Apolipoprotein M (apom), Danio rerio [A0A8M1NXE0]

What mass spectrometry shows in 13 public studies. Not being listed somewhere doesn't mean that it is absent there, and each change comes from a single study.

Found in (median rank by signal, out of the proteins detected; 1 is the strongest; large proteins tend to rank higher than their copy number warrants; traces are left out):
- gastrointestinal tract  rank 210 of 1700 (1 study)
- atrium  rank 730 of 5300 (1 study)
- eye  rank 480 of 1700 (2 studies, 310 to 650)
- heart  rank 480 of 1200 (1 study)
- liver  rank 1000 of 5200 (1 study)
- sperm  rank 1100 of 4700 (1 study)
- larva  rank 1200 of 6000 (1 study)
- telencephalon  rank 440 of 700 (1 study)
- medulla oblongata  rank 410 of 580 (1 study)
- ventricle  rank 1200 of 5000 (1 study)
- testis  rank 580 of 1100 (1 study)
- embryo  rank 1600 of 4600 (2 studies, 940 to 2200)
- larval trunk  rank 1900 of 5700 (1 study)